Title: Agpat5 – 1-acylglycerol-3-phosphate O-acyltransferase 5, Rattus norvegicus

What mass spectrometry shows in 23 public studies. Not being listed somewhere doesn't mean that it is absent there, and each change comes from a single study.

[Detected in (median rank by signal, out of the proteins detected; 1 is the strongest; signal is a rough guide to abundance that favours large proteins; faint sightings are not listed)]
* cerebellar white matter; rank 1100 of 4900 (1 study)
* cerebellum molecular layer; rank 1200 of 5100 (1 study)
* blood; rank 700 of 1400 (1 study)
* biotube graft; rank 890 of 1600 (1 study)
* spinal cord; rank 2300 of 6700 (2 studies, 1200 to 3300)
* heart; rank 2400 of 6700 (1 study)
* hippocampus; rank 3100 of 8500 (2 studies, 2900 to 3200)
* cardiomyocytes; rank 2600 of 5500 (1 study)
* frontal cortex; rank 2700 of 5800 (2 studies, 1700 to 3600)
* heart left ventricle; rank 2100 of 3300 (2 studies, 1800 to 2300)
* left atrium; rank 2700 of 5600 (1 study)
* RCS cells; rank 2100 of 3400 (1 study)
* cultured neuronal cells; rank 3200 of 6300 (1 study)
* right atrium; rank 3100 of 5700 (1 study)
* INS-1E cells; rank 4200 of 10000 (1 study)
* atrial cardiomyocytes; rank 3000 of 4400 (1 study)
* neurointermediate lobe of pituitary; rank 3900 of 7400 (2 studies, 3400 to 4500)
* left ventricle; rank 3400 of 5400 (1 study)
* glomerulus; rank 3800 of 6200 (1 study)
* bone marrow mesenchymal stromal cells; rank 4100 of 7300 (1 study)
* kidney tubules; rank 3900 of 5900 (1 study)

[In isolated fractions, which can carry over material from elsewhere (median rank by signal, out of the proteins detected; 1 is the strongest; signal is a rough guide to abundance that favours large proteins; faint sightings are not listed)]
* INS-1E cells, nucleus; rank 920 of 9300 (1 study)
* L6 myoblasts, membranes; rank 1100 of 6200 (1 study)

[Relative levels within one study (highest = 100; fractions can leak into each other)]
* left atrium 100, right atrium 99, left ventricle 59, right ventricle 39
* fractions of INS-1E cells: nucleus 100, whole 9, membranes 8

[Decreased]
* 7-day myotubes vs undifferentiated myoblasts — membrane-enriched fraction of rat L6 myoblast cell line differentiated into myotubes — 1.6× (n=3)

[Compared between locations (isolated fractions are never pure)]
* nucleus vs total lysate — Rattus norvegicus INS-1E cells — 11× higher (n=3)
* left atrium vs left ventricle — heart tissue of rats — 1.7× higher (n=3)
* right atrium vs right ventricle — heart tissue of rats — 2.5× higher (n=3)